RNGTT – mRNA-capping enzyme in Homo sapiens (entries 1 to 210 of 421)

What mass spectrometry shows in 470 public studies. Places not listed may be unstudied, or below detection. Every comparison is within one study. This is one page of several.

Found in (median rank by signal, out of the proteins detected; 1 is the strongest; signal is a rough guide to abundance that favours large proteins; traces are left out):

* NCI-H929 cells  #1700 of 8500 (1 study)
* K029A cells  #1600 of 6300 (1 study)
* RCC4 cells  #1600 of 6300 (1 study)
* SNU-C5 cells (Homo sapiens with Escherichia coli)  #2000 of 9100 (1 study)
* SNU-C5 cells  #2000 of 8000 (1 study)
* germinal vesicle oocytes  #1700 of 6000 (1 study)
* SU.86.86 cells  #2000 of 7900 (1 study)
* OPM-2 cells  #2100 of 8100 (1 study)
* hESC-derived organoids  #2000 of 7200 (1 study)
* RC-K8 cells  #2200 of 7800 (1 study)
* A673 cells  #1900 of 5900 (2 studies, 280 to 3500)
* HL-60 cells  #1900 of 5800 (2 studies, 1100 to 2800)
* AML cells  #2000 of 6200 (2 studies, 1600 to 2500)
* THP-1 macrophages (Homo sapiens with Vaccinia virus)  #2200 of 7200 (1 study)
* MEL202 R625G-DEG cells  #2300 of 7900 (1 study)
* D283 Med cells  #2600 of 9600 (1 study)
* JJN-3 cells  #2400 of 8400 (1 study)
* LP-1 cells  #2400 of 8100 (1 study)
* lymphoma cell lines  #2600 of 9100 (1 study)
* OCI-AML2 cells  #2000 of 5200 (2 studies, 1200 to 2700)
* KARPAS-45 cells  #1600 of 3400 (1 study)
* LS180 cells  #2900 of 11000 (1 study)
* 2-cell embryo  #2200 of 6100 (1 study)
* NALM-6 cells  #2500 of 8100 (1 study)
* MEG-01 cells  #2400 of 7300 (2 studies, 2300 to 2400)
* bone marrow plasma cells  #2200 of 5900 (1 study)
* T-ALL cells  #2400 of 7500 (1 study)
* embryoid bodies  #2400 of 7200 (1 study)
* medulloblastoma tumor  #2600 of 8300 (1 study)
* MD55A3 cells  #2500 of 7700 (1 study)
* WaGa cells (Homo sapiens with Merkel cell polyomavirus)  #1900 of 4200 (1 study)
* THP-1 cells  #2300 of 6000 (11 studies, middle half 2100 to 2500)
* glioma stem cells  #2500 of 7000 (3 studies, 2100 to 3100)
* Ewing sarcoma cells  #2600 of 7300 (1 study)
* KCNR cells  #2800 of 8700 (1 study)
* Flp-In 293 cells  #2600 of 7700 (1 study)
* fibroblasts (Homo sapiens with Murine respirovirus)  #2600 of 7300 (1 study)
* 1321N1 cells  #3200 of 11000 (1 study)
* SK-BR-3 cells  #2300 of 5600 (1 study)
* TIG-3 cells  #2500 of 6700 (1 study)
* MM.1S cells  #2400 of 5900 (7 studies, 1600 to 3600)
* iPSC-derived neurons  #2900 of 8200 (2 studies, 2700 to 3000)
* PANC-1 and stellate cell co-culture  #1500 of 2200 (1 study)
* DAOY cells  #2500 of 5900 (2 studies, 1400 to 3500)
* MAST109 cells  #3000 of 8700 (1 study)
* Ishikawa cells  #2700 of 6800 (1 study)
* PANC-1 cells  #2600 of 6600 (5 studies, 1500 to 3500)
* PSN1 cells  #3100 of 8900 (1 study)
* trophectoderm-like cells  #3100 of 8600 (1 study)
* T2 cells  #2300 of 4700 (1 study)
* U-937 cells  #2600 of 6100 (4 studies, 2000 to 3700)
* MDA-MB-468 cells  #2600 of 6200 (4 studies, 1800 to 2900)
* H9 embryonic stem cells  #2300 of 4600 (1 study)
* VL-17A cells  #2600 of 6100 (1 study)
* iPSC-derived neural cells  #3100 of 8300 (1 study)
* Ramos cells  #2500 of 5500 (4 studies, 2300 to 3400)
* SET-2 cells  #2600 of 5900 (1 study)
* HCT116 cells  #2600 of 6000 (25 studies, middle half 2500 to 3200)
* HFFF-TERT fibroblasts (Homo sapiens with Human betaherpesvirus 5)  #2900 of 7000 (2 studies, 2400 to 3300)
* luminal progenitor cells  #2600 of 5800 (1 study)
* embryonic stem cells  #3100 of 8100 (4 studies, 2200 to 4400)
* C-28/I2 cells  #2100 of 3800 (1 study)
* LM2 cells  #3000 of 7400 (1 study)
* MDA-MB-231-LM2 cells  #2600 of 5600 (1 study)
* EOL-1 cells  #2700 of 5900 (1 study)
* iPSC-derived cardiac cells  #2900 of 6800 (1 study)
* THP-1 cells (Homo sapiens with Semliki Forest virus)  #2500 of 4900 (1 study)
* K562 cells  #2900 of 6900 (16 studies, middle half 2700 to 3500)
* HMy2.C1R cells  #3100 of 7700 (1 study)
* COR-L24 cells  #3300 of 8500 (1 study)
* iPSC-derived neuronal cells  #3100 of 7600 (1 study)
* induced neurons  #3100 of 7600 (3 studies, 2100 to 3400)
* CD34+ hematopoietic stem/progenitor cells  #3000 of 7000 (1 study)
* MOLM-13 cells  #3100 of 7600 (2 studies, 2700 to 3500)
* MO3.13 cells  #2000 of 3200 (1 study)
* HMC3 cells  #3200 of 8200 (1 study)
* Mast97 cells  #3400 of 8700 (1 study)
* brain endothelial cells  #3300 of 8500 (1 study)
* PeTa cells  #2200 of 3700 (1 study)
* GSC456 glioblastoma stem cells  #3000 of 7000 (1 study)
* UT-7 cells  #2800 of 5900 (1 study)
* MDA-MB-231 cells  #2900 of 6400 (12 studies, middle half 2400 to 3400)
* ML-2 cells  #2800 of 5800 (1 study)
* HEK293T cells  #3100 of 7200 (18 studies, middle half 2600 to 3600)
* NB4 cells  #2800 of 6000 (1 study)
* P12-ICHIKAWA cells  #2100 of 3300 (1 study)
* OCI-AML3 cells  #2600 of 5200 (2 studies, 2000 to 3200)
* SaOS-2 cells  #2700 of 5400 (2 studies, 2100 to 3200)
* SW620 cells  #3000 of 6800 (3 studies, 2500 to 4100)
* H1792 cells  #2000 of 2900 (1 study)
* RKO cells  #2800 of 5900 (7 studies, 2000 to 3700)
* SK-MEL-28 cells  #3900 of 11000 (1 study)
* pluripotent stem cells  #2800 of 5600 (1 study)
* BT-549 cells  #3100 of 7000 (3 studies, 2500 to 4200)
* prostate cancer cells  #3700 of 9600 (1 study)
* BT-474 cells  #2900 of 5800 (4 studies, 2300 to 4600)
* Huh7 cells  #3300 of 7600 (7 studies, 1600 to 5200)
* Flp-In T-REx 293 cells  #3500 of 8300 (1 study)
* SH-SY5Y cells  #3300 of 7500 (11 studies, middle half 3000 to 3700)
* OCI-Ly1 cells  #3400 of 7900 (1 study)
* iPSC-derived microglia  #3100 of 6700 (2 studies, 2600 to 3700)
* MV4-11 cells  #3100 of 6700 (5 studies, 1400 to 4300)
* HEK293 cells  #3200 of 7100 (27 studies, middle half 2400 to 3700)
* MKL-1 cells (Homo sapiens with Merkel cell polyomavirus)  #2400 of 3900 (1 study)
* keratinocytes  #2500 of 4300 (1 study)
* Mono-Mac-6 cells  #3000 of 6000 (1 study)
* MOLT-4 cells  #2900 of 5600 (2 studies, 2600 to 3100)
* PL-21 cells  #2900 of 5700 (1 study)
* HPB-ALL cells  #2200 of 3200 (1 study)
* SNU-423 cells  #3100 of 6600 (1 study)
* Ewing sarcoma xenograft tumors (Homo sapiens with Mus musculus)  #2900 of 5600 (1 study)
* SK-N-SH cells (Homo sapiens with Severe acute respiratory syndrome coronavirus 2)  #2600 of 4600 (1 study)
* HEK293 Flp-In cells  #3600 of 8400 (1 study)
* medulloblastoma  #3400 of 7700 (2 studies, 2600 to 4200)
* H4 neuroglioma cells  #2300 of 3500 (1 study)
* kidney tubular epithelial cells  #3700 of 9200 (1 study)
* MCF-7 cells  #3200 of 6900 (15 studies, middle half 2500 to 3500)
* low-density neutrophils  #2200 of 3200 (1 study)
* kidney endothelial cells  #3600 of 8500 (1 study)
* U1 cells (Homo sapiens with Human immunodeficiency virus 1)  #3100 of 6400 (1 study)
* HAP1 cells  #3300 of 7100 (9 studies, middle half 3100 to 4300)
* KBM-7 cells  #3400 of 7500 (1 study)
* RS4;11 cells  #3000 of 5800 (1 study)
* Merkel cell carcinoma xenograft tumor (Homo sapiens with Mus musculus)  #4100 of 11000 (1 study)
* HT-29 cells  #3400 of 7500 (5 studies, 920 to 4900)
* aortic endothelial cells  #3700 of 8600 (1 study)
* Hs 578T cells  #3000 of 5600 (2 studies, 2100 to 3900)
* SK-N-BE(2) cells  #3200 of 6600 (2 studies)
* MM6 cells  #3100 of 5900 (1 study)
* PLB-985 cells  #3100 of 5900 (1 study)
* SW480 cells  #3400 of 7400 (6 studies, 1900 to 4300)
* stem cell-derived cerebral organoids  #3000 of 5600 (1 study)
* induced pluripotent stem cells  #3600 of 7800 (11 studies, middle half 3000 to 3800)
* A549 cells (Homo sapiens with Simian adenovirus Y25 with Severe acute respiratory syndrome coronavirus 2)  #3200 of 6400 (1 study)
* UM-UC-3 cells  #2900 of 5200 (1 study)
* HFFF-TERT fibroblasts (Homo sapiens with human cytomegalovirus)  #3100 of 5800 (1 study)
* lung endothelial cells  #3700 of 8500 (1 study)
* iPSC-derived dopaminergic neurons  #3800 of 8800 (1 study)
* HEL92.1.7 cells  #3100 of 5800 (1 study)
* T47D cells  #2900 of 5200 (2 studies, 2900 to 3000)
* KYSE-270 cells  #3700 of 8300 (1 study)
* T-REx-293 cells  #3400 of 7100 (2 studies, 2800 to 4000)
* LOUCY cells  #2500 of 3600 (1 study)
* foreskin fibroblasts  #3500 of 7200 (1 study)
* TEX cells  #3400 of 6800 (1 study)
* fibroblasts (Homo sapiens with Human betaherpesvirus 5)  #3400 of 6900 (1 study)
* placenta barrier model  #3500 of 7000 (1 study)
* U-87 MG cells  #3700 of 7900 (2 studies, 3600 to 3800)
* Jurkat cells  #3600 of 7500 (9 studies, middle half 2600 to 4100)
* HUVEC-CS cells  #3200 of 5900 (1 study)
* 451Lu cells  #2600 of 4000 (1 study)
* WM239A cells  #3500 of 7200 (1 study)
* NLF cells  #2500 of 3600 (1 study)
* dermal microvascular endothelial cells  #3400 of 6700 (2 studies, 3300 to 3500)
* ME-1 cells  #3200 of 5800 (1 study)
* MelJuSo cells  #3400 of 6700 (1 study)
* OVCAR-8 cells  #3400 of 6300 (2 studies, 2800 to 3900)
* T cells  #2800 of 4400 (1 study)
* A549 cells  #3600 of 7400 (16 studies, middle half 3200 to 4600)
* SKM-1 cells  #3300 of 6000 (1 study)
* THP-1 macrophages  #3200 of 5500 (4 studies, 2100 to 3400)
* pancreatic cancer cells  #3600 of 7000 (2 studies, 3000 to 4100)
* HT-1080 cells  #4000 of 8500 (2 studies, 3900 to 4000)
* neurons  #3200 of 5800 (1 study)
* iPSC-derived endothelial cells  #3500 of 6700 (1 study)
* leukemic stem/progenitor cells  #3800 of 7800 (1 study)
* mesenchymal stem cells  #3600 of 7200 (2 studies, 3400 to 3900)
* melanoma cells  #3700 of 7400 (1 study)
* CD4+CCR6+ T cells  #3000 of 5000 (1 study)
* hTERT RPE-1 cells  #3800 of 7800 (2 studies, 3200 to 4500)
* MCF7 and T47D cells  #3700 of 7400 (1 study)
* naive T cells  #3200 of 5400 (1 study)
* U2OS cells  #3600 of 7000 (8 studies, middle half 2900 to 4100)
* A375 cells  #3500 of 6500 (8 studies, middle half 3300 to 4000)
* SK-MEL-2 cells  #3500 of 6600 (1 study)
* TT cells  #3900 of 8100 (1 study)
* HepG2 cells  #3800 of 7800 (12 studies, middle half 3400 to 4300)
* SUM159PT cells  #3300 of 5600 (5 studies, 2600 to 3400)
* Kasumi-1 cells  #3400 of 5900 (1 study)
* HUVEC  #4000 of 8500 (3 studies, 3900 to 5800)
* KG-1 cells  #3400 of 6000 (1 study)
* colon cancer cells  #3400 of 6100 (1 study)
* liver endothelial cells  #4000 of 8400 (1 study)
* SK-N-BE(2) cells (Homo sapiens with Human alphaherpesvirus 3)  #3300 of 5600 (1 study)
* MIA PaCa-2 cells  #3500 of 6500 (6 studies, 1900 to 3900)
* MRC-5 cells (Homo sapiens with Simian adenovirus Y25 with Severe acute respiratory syndrome coronavirus 2)  #3400 of 5900 (1 study)
* SIG-M5 cells  #3400 of 5800 (1 study)
* neural progenitor cells  #3800 of 7300 (3 studies, 3400 to 3900)
* SD-1 cells  #3300 of 5700 (1 study)
* Huh7 cells (Homo sapiens with MERS coronavirus)  #3700 of 6900 (1 study)
* memory T cells  #3300 of 5500 (1 study)
* JeKo-1 cells  #3300 of 5500 (1 study)
* HCCLM3 cells  #3400 of 5800 (1 study)
* QBI-293 cells  #3700 of 7000 (1 study)
* MUTZ-3 cells  #2900 of 4200 (1 study)
* blood outgrowth endothelial cells  #4100 of 8300 (1 study)
* VCaP cells  #3500 of 6300 (2 studies, 3300 to 3700)
* HFFF-TERT fibroblasts (Homo sapiens with Vaccinia virus)  #3700 of 6900 (2 studies, 3300 to 4100)
* Hep3B2.1-7 cells  #3600 of 6600 (1 study)
* H460 cells  #3600 of 6500 (1 study)
* DLD-1 cells  #3600 of 6600 (5 studies, 1400 to 4400)
* telencephalic organoids  #3400 of 5900 (1 study)
* HFFF-TERT fibroblasts  #3700 of 6900 (2 studies, 3400 to 4100)
* cancer cell lines  #3800 of 6900 (2 studies, 3300 to 4200)
* HK-2 cells (Homo sapiens with Severe acute respiratory syndrome coronavirus 2)  #3000 of 4300 (1 study)
* OCI-AML5 cells  #3500 of 5900 (1 study)
* LS1034 cells  #4000 of 7900 (1 study)
* cardiac endothelial cells  #4200 of 8400 (1 study)
* mobilized peripheral blood CD34+ cells  #4200 of 8300 (1 study)
* KG-1a cells  #3500 of 6000 (1 study)